== Os12g0468600 (Os12g0468600 protein) in Oryza sativa [A0A8J8YNE9] ==

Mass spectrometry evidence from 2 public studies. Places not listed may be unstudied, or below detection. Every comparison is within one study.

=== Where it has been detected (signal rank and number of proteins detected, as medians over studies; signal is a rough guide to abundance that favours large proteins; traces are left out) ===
• leaf; rank 2000 of 7700 (2 studies, 1500 to 2600)
• seed; rank 3600 of 6000 (1 study)

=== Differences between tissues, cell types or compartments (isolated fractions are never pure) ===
• seed vs leaf [Oryza sativa]: 3.4-fold lower (n=3)